# L2HGDH (L-2-hydroxyglutarate dehydrogenase) in Sus scrofa [A0A286ZQZ4]

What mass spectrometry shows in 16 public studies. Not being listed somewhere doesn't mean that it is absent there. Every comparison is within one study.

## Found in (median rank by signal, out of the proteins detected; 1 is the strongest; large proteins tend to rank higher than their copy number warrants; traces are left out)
skeletal muscle; no. 870 of 3000 (1 study)
heart left ventricle; no. 1100 of 3500 (1 study)
heart; no. 750 of 1400 (1 study)
left atrium; no. 1500 of 5200 (1 study)
right ventricle; no. 1500 of 5000 (1 study)
left ventricle; no. 1500 of 5000 (1 study)
sperm; no. 900 of 1700 (1 study)
right atrium; no. 1600 of 5200 (1 study)
anterior pituitary cells; no. 1800 of 6400 (1 study)
kidney; no. 1400 of 3300 (1 study)
pituitary gland; no. 1900 of 6400 (1 study)
sperm; no. 1200 of 1800 (1 study)
caudate nucleus; no. 2100 of 5100 (1 study)
heart; no. 1500 of 2400 (1 study)
longissimus dorsi muscle; no. 2200 of 5100 (1 study)
liver; no. 2700 of 5600 (1 study)
cerebral cortex; no. 2500 of 4600 (1 study)
pancreatic ductal organoids; no. 3900 of 8300 (1 study)
pancreas; no. 3900 of 6900 (1 study)
lung; no. 4200 of 6100 (1 study)

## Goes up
longissimus dorsi muscle of large-body Lijiang pigs; 6 months vs 0 months old, large-body Lijiang pigs: 2.8x (n=3)
longissimus dorsi muscle of small-body Lijiang pigs; 6 months vs 0 months old, small-body Lijiang pigs: 2x (n=3)

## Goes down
skeletal muscle (tibialis cranialis) of 3.5-month-old pigs; Duchenne muscular dystrophy model (DMD exon 52 deletion) vs wild type: 2.2x (n=3)